# Myosin XVIIIb (Myo18b), Mus musculus

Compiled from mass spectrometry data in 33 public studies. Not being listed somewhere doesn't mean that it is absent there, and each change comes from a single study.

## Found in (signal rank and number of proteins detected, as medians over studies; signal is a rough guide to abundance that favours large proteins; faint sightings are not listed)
embryonic cerebral cortex | rank 1600 of 5300 (1 study)
muscle | rank 1400 of 3500 (1 study)
heart | rank 1700 of 4500 (13 studies, middle half 1100 to 2000)
left atrium | rank 2100 of 5500 (1 study)
right atrium | rank 2100 of 5500 (1 study)
soleus muscle | rank 2100 of 5100 (2 studies, 1700 to 2500)
left ventricle | rank 2100 of 4900 (2 studies, 1800 to 2500)
quadriceps muscle | rank 2000 of 4000 (3 studies, 1400 to 2200)
right ventricle | rank 2200 of 5000 (2 studies, 2000 to 2500)
skeletal muscle | rank 2000 of 3800 (5 studies, 290 to 3800)
tibialis anterior muscle | rank 1900 of 3000 (1 study)
bEnd.3 cells | rank 3100 of 5600 (1 study)
brain endothelial cells | rank 2800 of 4300 (1 study)
cardiomyocytes | rank 3300 of 5500 (1 study)
thymus | rank 4300 of 8000 (1 study)
thoracic aorta | rank 5400 of 7900 (1 study)

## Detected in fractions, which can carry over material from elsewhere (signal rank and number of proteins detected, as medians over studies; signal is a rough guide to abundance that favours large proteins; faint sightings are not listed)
gonadal white adipocytes, culture medium | rank 520 of 6900 (1 study)
heart left ventricle, soluble fraction | rank 860 of 3800 (1 study)

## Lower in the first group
medium conditioned for 24 h by gonadal white adipose tissue adipocytes from high-fat-diet-fed mice | medium from Atg7 knockout adipocytes vs medium from wild type adipocytes, both on high-fat diet | 1.8× (n=4)
heart tissue of mice | heterozygous Chchd10 mutant knock-in vs wild type | 1.5× (n=4)

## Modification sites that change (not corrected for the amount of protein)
S2409 phosphorylation (E9PV66): muscle bundles of mice | compound 258 (30 min) vs vehicle (30 min) | 2.6× higher (n=5)
S2416 phosphorylation (E9PV66): muscle bundles of mice | compound 258 (30 min) vs vehicle (30 min) | 3.9× lower (n=5)